# BT_1115 (Aldo/keto reductase) in Bacteroides thetaiotaomicron [Q8A8Q2]

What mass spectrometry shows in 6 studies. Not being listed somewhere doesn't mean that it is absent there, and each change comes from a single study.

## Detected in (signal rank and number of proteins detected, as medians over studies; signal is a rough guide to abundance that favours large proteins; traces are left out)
cultured cells  rank 1100 of 2000 (3 studies, 490 to 1300)
cultured cells (Bacteroides thetaiotaomicron with Agathobacter rectalis)  rank 1100 of 2000 (1 study)

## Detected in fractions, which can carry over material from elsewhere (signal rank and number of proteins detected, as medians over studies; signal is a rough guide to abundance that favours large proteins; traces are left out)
cultured cells, membranes  rank 900 of 3200 (1 study)

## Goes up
Bacteroides thetaiotaomicron VPI-5482 cultures in minimal medium; egg-white protein vs glucose as sole carbon source: 4.1x (n=3)
Bacteroides thetaiotaomicron VPI-5482 cultures in minimal medium; mucin vs glucose as sole carbon source: 2.7x (n=3)
outer membrane vesicles from cultures of Bacteroides thetaiotaomicron VPI-5482; glucose-6-phosphate dehydrogenase (BT1221) deletion vs wild type: 1.8x (n=5)